== Proteins in the liver of 3-day-old wild-type piglets born to normoglycemic sows (1 to 432 of 5624) ==

Liver was taken at necropsy from 3-day-old, non-fasted wild-type piglets whose mothers had normal blood glucose. These animals are the control group in a pig model of maternal diabetes. Whole tissue was pulverized, digested and measured by label-free data-independent acquisition mass spectrometry.

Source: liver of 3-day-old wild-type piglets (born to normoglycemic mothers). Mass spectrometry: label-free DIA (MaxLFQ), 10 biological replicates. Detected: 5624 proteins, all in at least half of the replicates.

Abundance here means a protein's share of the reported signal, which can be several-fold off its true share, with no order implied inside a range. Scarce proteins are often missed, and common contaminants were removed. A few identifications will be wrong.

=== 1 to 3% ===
gene name,description
ALDOB,Fructose-bisphosphate aldolase
CPS1,Carbamoyl-phosphate synthase 1
FABP1,"Fatty acid-binding protein, liver"
GAPDH,Glyceraldehyde-3-phosphate dehydrogenase
GLUD1,"Glutamate dehydrogenase 1, mitochondrial"
HBB,Hemoglobin subunit beta
PPIA,Peptidyl-prolyl cis-trans isomerase A

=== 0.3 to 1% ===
gene,protein name
AHSG,Alpha-2-HS-glycoprotein
ALB,Albumin
ALDH1A1,Aldehyde dehydrogenase 1 family member A1
ASS1,Argininosuccinate synthase
ATP5F1A,"ATP synthase F(1) complex subunit alpha, mitochondrial"
ATP5F1B,ATP synthase subunit beta
BHMT,Betaine--homocysteine S-methyltransferase 1
CALR,Calreticulin
CAT,Catalase
CES1,Carboxylic ester hydrolase
CTSB,Cathepsin B
CYB5A,Cytochrome b5
DBI,Acyl-CoA-binding protein
EEF1A1,Elongation factor 1-alpha
ENO1,2-phospho-D-glycerate hydro-lyase
FBP1,"Fructose-1,6-bisphosphatase 1"
GOT2,"Aspartate aminotransferase, mitochondrial"
GSTO1,Glutathione S-transferase omega-1
HNRNPA2B1,Heterogeneous nuclear ribonucleoproteins A2/B1
HSP90B1,Endoplasmin
HSPA5,Endoplasmic reticulum chaperone BiP
HSPA8,Uncharacterized protein
HSPE1,"10 kDa heat shock protein, mitochondrial"
ISYNA1,Inositol-3-phosphate synthase 1
KRT8,Keratin 8
LOC100512795,PKS_ER domain-containing protein
MDH1,"Malate dehydrogenase, cytoplasmic"
MDH2,"Malate dehydrogenase, mitochondrial"
MIF,Macrophage migration inhibitory factor
ORM1,Alpha-1-acid glycoprotein
P4HB,Protein disulfide-isomerase
PCK2,Phosphoenolpyruvate carboxykinase (GTP)
PDIA3,Protein disulfide-isomerase
PPIB,Peptidyl-prolyl cis-trans isomerase
PRDX5,Peroxiredoxin-5
RGN,Regucalcin
SORD,Sorbitol dehydrogenase
TF,Serotransferrin

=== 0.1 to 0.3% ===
gene,protein
ACAA1,"3-ketoacyl-CoA thiolase, peroxisomal isoform X1"
ACADSB,Acyl-CoA dehydrogenase short/branched chain
ACO2,"Aconitate hydratase, mitochondrial"
ACSL1,Acyl-CoA synthetase long chain family member 1
ADH5,S-(hydroxymethyl)glutathione dehydrogenase
AGMAT,Agmatinase
AKR1A1,Aldo-keto reductase family 1 member A1
AKR1C3,Aldo-keto reductase family 1 member C3 isoform 2
AKR1D1,3-oxo-5-beta-steroid 4-dehydrogenase isoform 1
AKR7A2,Aldo_ket_red domain-containing protein
ALDH1L1,Formyltetrahydrofolate dehydrogenase
ALDH2,"Aldehyde dehydrogenase, mitochondrial"
ALDH4A1,Multifunctional fusion protein
ALDH6A1,Aldehyde dehydrogenase 6 family member A1
ALDH9A1,4-trimethylaminobutyraldehyde dehydrogenase
ALDOA,Fructose-bisphosphate aldolase
APOA1,Apolipoprotein A-I
APOC3,Apolipoprotein C-III
ARG1,Arginase-1
ARHGDIA,Rho GDP dissociation inhibitor alpha
ATP5F1C,ATP synthase subunit gamma
ATP5F1D,ATP synthase F1 subunit delta
ATP5PD,"ATP synthase subunit d, mitochondrial"
BDH1,3-hydroxybutyrate dehydrogenase 1
CFL1,Cofilin-1
COL1A1,Collagen alpha-1(I) chain preproprotein
COX4I1,"Cytochrome c oxidase subunit 4 isoform 1, mitochondrial"
COX5B,"Cytochrome c oxidase subunit 5B, mitochondrial"
COX6C,Cytochrome c oxidase subunit 6C
CRK,14_3_3 domain-containing protein
CRYZ,Quinone oxidoreductase
DCXR,Dicarbonyl and L-xylulose reductase
DECR1,"2,4-dienoyl-CoA reductase 1"
DHRS4,Dehydrogenase/reductase SDR family member 4
ECHS1,"Enoyl-CoA hydratase, mitochondrial"
EEF1B,Elongation factor 1-beta
EEF1G,Elongation factor 1-gamma
EEF2,Eukaryotic translation elongation factor 2
EIF5A,eIF-5a domain-containing protein
EPHX1,Epoxide hydrolase 1
ETFA,Electron transfer flavoprotein subunit alpha
ETFB,Electron transfer flavoprotein subunit beta
FAH,Fumarylacetoacetase
FASN,Fatty acid synthase
FDPS,Farnesyl diphosphate synthase
FKBP1A,Peptidylprolyl isomerase
FKBP2,Peptidylprolyl isomerase
FMO1,Flavin-containing monooxygenase 1
GALK1,Galactokinase 1
GSTA1,Glutathione transferase
GSTZ1,Maleylacetoacetate isomerase
HAAO,"3-hydroxyanthranilate 3,4-dioxygenase"
HADH,"Hydroxyacyl-coenzyme A dehydrogenase, mitochondrial"
HNRNPU,Heterogeneous nuclear ribonucleoprotein U
HP,Haptoglobin
HPD,4-hydroxyphenylpyruvate dioxygenase
HSD17B10,Hydroxysteroid 17-beta dehydrogenase 10
HSP90AA1,Heat shock protein HSP 90-alpha
HSP90AB1,HATPase_c domain-containing protein
HSPA9,75 kDa glucose-regulated protein
HSPB1,Heat shock protein beta-1
HSPD1,60 kDa chaperonin
IDH1,Isocitrate dehydrogenase
KRT18,Keratin 18
LAP3,Cytosol aminopeptidase
LDHB,L-lactate dehydrogenase B chain
LOC100739741,Cytochrome P450 2C8 isoform a
LOC110256483,Carbonyl reductase (NADPH)
MT-CO2,Cytochrome c oxidase subunit 2
MTHFD1,"C-1-tetrahydrofolate synthase, cytoplasmic"
NDRG2,Protein NDRG2
NME2,Nucleoside diphosphate kinase B
OTC,"Ornithine transcarbamylase, mitochondrial"
PARK7,Maillard deglycase
PC,Pyruvate carboxylase
PCBD1,4a-hydroxytetrahydrobiopterin dehydratase
PCBP1,Uncharacterized protein
PDIA4,Protein disulfide-isomerase
PDIA6,Protein disulfide-isomerase A6
PEBP1,Uncharacterized protein
PEMT,Phosphatidylethanolamine N-methyltransferase
PGAM1,Phosphoglycerate mutase
PGK1,Phosphoglycerate kinase 1
PGM1,Phosphoglucomutase 1
PGRMC1,Membrane-associated progesterone receptor component 1
PHGDH,D-3-phosphoglycerate dehydrogenase
PODN,Acetyl-CoA C-myristoyltransferase
PRDX1,Peroxiredoxin-1
PRDX2,Peroxiredoxin-2
PRDX3,Peroxiredoxin 3
PSAP,Saposin-B-Val
QDPR,Dihydropteridine reductase
RACK1,Small ribosomal subunit protein RACK1
RAN,GTP-binding nuclear protein Ran
RIDA,2-iminobutanoate/2-iminopropanoate deaminase
RPL11,Large ribosomal subunit protein uL5
RPL12,60S ribosomal protein L12
RPL23,Large ribosomal subunit protein uL14
RPL27A,60S ribosomal protein L27a
RPL30,60S ribosomal protein L30
RPL31,Large ribosomal subunit protein eL31
RPLP2,Large ribosomal subunit protein P2
RPS12,Small ribosomal subunit protein eS12
RPS19,Small ribosomal subunit protein eS19
RPS2,40S ribosomal protein S2
RPS20,Small ribosomal subunit protein uS10
RPS25,40S ribosomal protein S25
RPS26,Small ribosomal subunit protein eS26
RPS28,Small ribosomal subunit protein eS28
RPS3,Small ribosomal subunit protein uS3
RPS3A,40S ribosomal protein S3a
RPS7,40S ribosomal protein S7
RPSA,Small ribosomal subunit protein uS2
SLC25A3,"Phosphate carrier protein, mitochondrial"
SLC25A4,ADP/ATP translocase
SOD1,Superoxide dismutase [Cu-Zn]
SUCLG1,"Succinate--CoA ligase [ADP/GDP-forming] subunit alpha, mitochondrial"
TAGLN2,Transgelin
TKFC,Triokinase/FMN cyclase
TKT,Transketolase
TPI1,Triosephosphate isomerase
TST,Sulfurtransferase
TUBB,Tubulin beta chain
TUFM,Elongation factor Tu
TXN,Thioredoxin
UGP2,UTP--glucose-1-phosphate uridylyltransferase
UGT1A6,UDPGT domain-containing protein
VDAC1,Non-selective voltage-gated ion channel VDAC1
VDAC2,Non-selective voltage-gated ion channel VDAC2
VKORC1,Vitamin-K-epoxide reductase (warfarin-sensitive)
YWHAZ,Tyrosine 3-monooxygenase/tryptophan 5-monooxygenase activation protein zeta

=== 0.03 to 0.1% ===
gene,name
ABCD3,ATP binding cassette subfamily D member 3
ACAA2,"3-ketoacyl-CoA thiolase, mitochondrial"
ACADM,"Medium-chain specific acyl-CoA dehydrogenase, mitochondrial"
ACADS,"Short-chain specific acyl-CoA dehydrogenase, mitochondrial"
ACAT1,Acetyl-CoA acetyltransferase 1
ACAT2,Acetyl-CoA acetyltransferase 2
ACO1,Citrate hydro-lyase
ACOT4,Uncharacterized protein
ACSM4,"Acyl-coenzyme A synthetase ACSM4, mitochondrial"
ACTN1,Uncharacterized protein
ACTN4,Actinin alpha 4
ACTR2,Actin related protein 2
ACY1,Aminoacylase-1
AFP,Alpha-fetoprotein
AGXT,Serine--pyruvate aminotransferase
AGXT2,Alanine--glyoxylate aminotransferase 2
AHCY,Adenosylhomocysteinase
AHNAK,AHNAK nucleoprotein
AK2,"Adenylate kinase 2, mitochondrial"
AK3,"GTP:AMP phosphotransferase AK3, mitochondrial"
AK4,"Adenylate kinase 4, mitochondrial"
ALAD,Delta-aminolevulinic acid dehydratase
ALDH7A1,Aldehyde dehydrogenase (NAD(+))
ANP32A,Acidic leucine-rich nuclear phosphoprotein 32 family member A
ANXA6,Annexin
APMAP,Adipocyte plasma membrane-associated protein
APOE,Apolipoprotein E
ARF4,ADP ribosylation factor 4
ASGR1,Asialoglycoprotein receptor 1
ASL,Uncharacterized protein
ASNS,Asparagine synthetase [glutamine-hydrolyzing]
ATIC,5-aminoimidazole-4-carboxamide ribonucleotide formyltransferase
ATP5ME,"ATP synthase F(0) complex subunit e, mitochondrial"
ATP5MG,ATP synthase subunit
ATP5PB,ATP synthase subunit b
ATP5PO,"ATP synthase peripheral stalk subunit OSCP, mitochondrial"
BLVRB,Biliverdin reductase B
BSG,Basigin
CALU,Calumenin
CANX,Calnexin
CARHSP1,Calcium regulated heat stable protein 1
CCT2,CCT-beta
CCT3,T-complex protein 1 subunit gamma
CCT4,T-complex protein 1 subunit delta
CCT5,CCT-epsilon
CCT6A,Uncharacterized protein
CCT7,T-complex protein 1 subunit eta
CCT8,CCT-theta
CES3,Carboxylic ester hydrolase
CKAP4,Cytoskeleton associated protein 4
CKB,Creatine kinase B-type
CLTC,Clathrin heavy chain
CMPK1,UMP-CMP kinase
CNDP2,Carnosine dipeptidase 2
COX5A,Cytochrome c oxidase polypeptide Va
COX6B,Cytochrome c oxidase subunit
CPT1A,Carnitine O-palmitoyltransferase
CTH,Cystathionine gamma-lyase
CTSC,Cathepsin C
CTSD,Cathepsin D
CYC1,Cytochrome c1
CYP2E1,Cytochrome P450 2E1
DDOST,Dolichyl-diphosphooligosaccharide--protein glycosyltransferase 48 kDa subunit
DHDH,"Trans-1,2-dihydrobenzene-1,2-diol dehydrogenase"
DLST,"Dihydrolipoyllysine-residue succinyltransferase component of 2-oxoglutarate dehydrogenase complex, mitochondrial"
DPYS,Dihydropyrimidinase
EEF1D,Nicotinate phosphoribosyltransferase
EHHADH,Enoyl-CoA hydratase
EIF4A1,RNA helicase
ELP1,IkappaB kinase complex-associated protein
ERP29,Endoplasmic reticulum resident protein 29
ESD,S-formylglutathione hydrolase
FGA,Fibrinogen alpha chain
FGB,Fibrinogen beta chain
FGG,Fibrinogen gamma chain
FH,"Fumarate hydratase, mitochondrial"
FN1,Fibronectin
FTCD,Formimidoyltransferase-cyclodeaminase
FTH1,Ferritin heavy chain
FTL,Ferritin light chain
GALT,Galactose-1-phosphate uridylyltransferase
GAMT,Guanidinoacetate N-methyltransferase
GANAB,Neutral alpha-glucosidase AB
GATD3A,Glutamine amidotransferase class 1 domain containing 3
GBE1,"1,4-alpha-glucan branching enzyme"
GDI2,Rab GDP dissociation inhibitor beta
GFPT1,Glutamine--fructose-6-phosphate transaminase (isomerizing)
GLO1,Lactoylglutathione lyase
GLRX,Glutaredoxin-1
GLUL,Glutamine synthetase
GOT1,"Aspartate aminotransferase, cytoplasmic"
GPD1,Glycerol-3-phosphate dehydrogenase
GPD1L,Glycerol-3-phosphate dehydrogenase
GPI,Glucose-6-phosphate isomerase
GPX1,Glutathione peroxidase 1
GRHPR,Glyoxylate and hydroxypyruvate reductase
GSN,Gelsolin
GSTK1,Glutathione S-transferase kappa
GSTM3,Glutathione S-transferase
HADHA,"Trifunctional enzyme subunit alpha, mitochondrial"
HADHB,"Trifunctional enzyme subunit beta, mitochondrial isoform X1"
HEBP1,Heme-binding protein 1
HGD,"Homogentisate 1,2-dioxygenase"
HIBADH,"3-hydroxyisobutyrate dehydrogenase, mitochondrial"
HINT1,Histidine triad nucleotide binding protein 1
HNRNPA1,Helix-destabilizing protein
HNRNPA3,Heterogeneous nuclear ribonucleoprotein A3 isoform a
HNRNPAB,Heterogeneous nuclear ribonucleoprotein A/B isoform b
HNRNPC,Heterogeneous nuclear ribonucleoproteins C1/C2 isoform X2
HNRNPD,Heterogeneous nuclear ribonucleoprotein D
HNRNPF,Heterogeneous nuclear ribonucleoprotein F
HNRNPK,Heterogeneous nuclear ribonucleoprotein K
HNRNPM,Heterogeneous nuclear ribonucleoprotein M
HPRT1,Hypoxanthine-guanine phosphoribosyltransferase
HSD17B12,Hydroxysteroid 17-beta dehydrogenase 12
HSD17B4,Hydroxysteroid 17-beta dehydrogenase 4
HSDL2,Hydroxysteroid dehydrogenase like 2
HSPA1B,Heat shock 70 kDa protein 1B
HYI,Putative hydroxypyruvate isomerase
HYOU1,Hypoxia up-regulated 1
IDE,Insulin degrading enzyme
IDH2,"Isocitrate dehydrogenase [NADP], mitochondrial"
INMT,Indolethylamine N-methyltransferase isoform 1
IVD,Butyryl-CoA dehydrogenase
KPNB1,Karyopherin subunit beta 1
LASP1,LIM and SH3 domain protein 1
LDHA,L-lactate dehydrogenase A chain
LGMN,Asparaginyl endopeptidase
LMAN1,"Lectin, mannose binding 1"
LMAN2,"Lectin, mannose binding 2"
LMNA,Prelamin-A/C
LOC100515741,glucuronosyltransferase
LOC100522130,Fumarylacetoacetate hydrolase domain-containing protein 2
LOC100524873,Cytochrome b-c1 complex subunit 6
LOC100623656,Sulfotransferase
MANF,Mesencephalic astrocyte derived neurotrophic factor
MAOB,Amine oxidase [flavin-containing] B
MAT1A,S-adenosylmethionine synthase
MGST2,Microsomal glutathione S-transferase 2
MRM1,Uncharacterized protein
MRPL9,"39S ribosomal protein L9, mitochondrial"
MT-ATP8,ATP synthase F(0) complex subunit 8
MTTP,Microsomal triglyceride transfer protein large subunit
NADK2,"NAD kinase 2, mitochondrial"
NAXE,NAD(P)H-hydrate epimerase
NCL,Nucleolin
NDUFV2,"NADH dehydrogenase [ubiquinone] flavoprotein 2, mitochondrial"
NIPSNAP1,NIPSNAP domain-containing protein
NNT,Proton-translocating NAD(P)(+) transhydrogenase
NPM1,Nucleophosmin
NQO2,N-ribosyldihydronicotinamide:quinone reductase 2
PAH,Phe-4-monooxygenase
PCBP2,Poly(RC)-binding protein 2 isoform a
PECR,Peroxisomal trans-2-enoyl-CoA reductase
PFKL,ATP-dependent 6-phosphofructokinase
PFN2,Profilin
PGD,"6-phosphogluconate dehydrogenase, decarboxylating"
PHB,Prohibitin
PHB2,Prohibitin
PKLR,Pyruvate kinase
PRDX4,Peroxiredoxin-4
PRDX6,Peroxiredoxin-6
PRKCSH,Glucosidase 2 subunit beta
PRORP,Proteasome subunit alpha type
PSMA1,Proteasome subunit alpha type
PSMB6,Proteasome subunit beta
PSME1,Proteasome activator complex subunit 1
PTGES3,Prostaglandin E synthase 3
PTGR1,Prostaglandin reductase 1
PTMA,Uncharacterized protein
PYGL,"Alpha-1,4 glucan phosphorylase"
QPRT,Nicotinate-nucleotide pyrophosphorylase [carboxylating]
RAB33B,"RAB33B, member RAS oncogene family"
RPL10A,Large ribosomal subunit protein uL1
RPL13,60S ribosomal protein L13
RPL13A,Large ribosomal subunit protein uL13
RPL15,Large ribosomal subunit protein eL15
RPL17-C18orf32,60S ribosomal protein L17
RPL19,60S ribosomal protein L19
RPL23A,Ribosomal protein L23a
RPL27,Large ribosomal subunit protein eL27
RPL3,Large ribosomal subunit protein uL3
RPL35,Large ribosomal subunit protein uL29
RPL38,60S ribosomal protein L38
RPL5,Large ribosomal subunit protein uL18
RPL6,Large ribosomal subunit protein eL6
RPL7A,Large ribosomal subunit protein eL8
RPL8,60S ribosomal protein L8
RPLP0,Large ribosomal subunit protein uL10
RPN1,Dolichyl-diphosphooligosaccharide--protein glycosyltransferase subunit 1
RPN2,Dolichyl-diphosphooligosaccharide--protein glycosyltransferase subunit 2
RPS11,40S ribosomal protein S11
RPS13,Small ribosomal subunit protein uS15
RPS15,Small ribosomal subunit protein uS19
RPS15A,40S ribosomal protein S15a
RPS16,Small ribosomal subunit protein uS9
RPS17,Small ribosomal subunit protein eS17
RPS18,Small ribosomal subunit protein uS13
RPS21,Small ribosomal subunit protein eS21
RPS29,Small ribosomal subunit protein uS14
RPS4X,40S ribosomal protein S4
RPS6,40S ribosomal protein S6
RPS8,40S ribosomal protein S8
RPS9,Small ribosomal subunit protein uS4
RRBP1,Ribosome binding protein 1
S100G,Protein S100-G
SDHA,"Succinate dehydrogenase [ubiquinone] flavoprotein subunit, mitochondrial"
SDHB,"Succinate dehydrogenase [ubiquinone] iron-sulfur subunit, mitochondrial"
SEC14L2,SEC14-like protein 2 isoform 1
SEC61B,Protein transport protein Sec61 subunit beta
SERPINH1,Collagen-binding protein
SFPQ,Splicing factor proline and glutamine rich
SHMT1,Serine hydroxymethyltransferase
SLC25A13,Solute carrier family 25 member 13
SLC25A22,Mitochondrial glutamate carrier 1 isoform X1
SLC25A6,ADP/ATP translocase 3
SLC37A4,Solute carrier family 37 member 4
SLC9A3R1,Na(+)/H(+) exchange regulatory cofactor NHE-RF
SND1,Staphylococcal nuclease domain-containing protein
SOD2,"Superoxide dismutase [Mn], mitochondrial"
SPAG8,Sperm associated antigen 8
SPR,Sepiapterin reductase
SRI,Sorcin
SRM,Spermidine synthase
SRSF2,Serine/arginine-rich splicing factor 2
SRSF3,Serine and arginine rich splicing factor 3
SSR1,Signal sequence receptor subunit alpha
SSR4,Signal sequence receptor subunit delta
ST13,STI1 domain-containing protein
STIP1,Stress induced phosphoprotein 1
SUCLG2,"Succinate--CoA ligase [GDP-forming] subunit beta, mitochondrial"
SULT2A1,Sulfotransferase
SURF4,Surfeit locus protein 4
TALDO1,Transaldolase
TBCA,Tubulin-specific chaperone A
TCP1,CCT-alpha
TFG,Trafficking from ER to golgi regulator
TMED10,Transmembrane emp24 domain-containing protein 10
TMED9,Transmembrane emp24 domain-containing protein 9
TPM3,Tropomyosin alpha-3 chain
TPM4,Tropomyosin alpha-4 chain
TPT1,Translationally-controlled tumor protein
TUBA4A,Tubulin alpha chain
TXNDC17,Thioredoxin domain-containing protein 17
TXNDC5,Thioredoxin domain containing 5
UBE2N,UBC core domain-containing protein
UGT2B31,UDP-glucuronosyltransferase
UPB1,Beta-ureidopropionase
UQCRC1,Ubiquinol-cytochrome c reductase core protein 1
UROC1,Imidazolonepropionate hydrolase
VCP,Transitional endoplasmic reticulum ATPase
VIM,Vimentin
YBX1,Y-box binding protein 1
YWHAB,Tyrosine 3-monooxygenase/tryptophan 5-monooxygenase activation protein beta
YWHAG,14_3_3 domain-containing protein
YWHAQ,14-3-3 protein theta

Hepatocyte metabolism dominates the list: fatty acid-binding protein FABP1, aldolase B, the urea-cycle enzymes CPS1 and ASS1, glutamate dehydrogenase, and the gluconeogenic enzymes FBP1 and PCK2. Hemoglobin beta ranks at the top because liver holds a lot of blood. Circulating proteins made by the liver, such as albumin, fetuin-A (AHSG), transferrin and alpha-1-acid glycoprotein, are also prominent.